cdk17, cyclin-dependent kinase in Danio rerio [A0A8M9QBJ4]

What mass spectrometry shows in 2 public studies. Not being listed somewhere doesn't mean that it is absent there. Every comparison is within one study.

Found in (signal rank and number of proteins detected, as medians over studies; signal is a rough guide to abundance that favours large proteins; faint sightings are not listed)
ventricle [rank 2200 of 5000 (1 study)]
atrium [rank 2700 of 5300 (1 study)]

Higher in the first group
day 28 (late stationary phase) vs day 4 (early exponential phase), in zebrafish PAC2 embryonic cell line cultured cells: 2.4x (n=3)
day 18 (early stationary phase) vs day 7 (mid-exponential phase), in zebrafish PAC2 embryonic cell line cultured cells: 3.4x (n=3)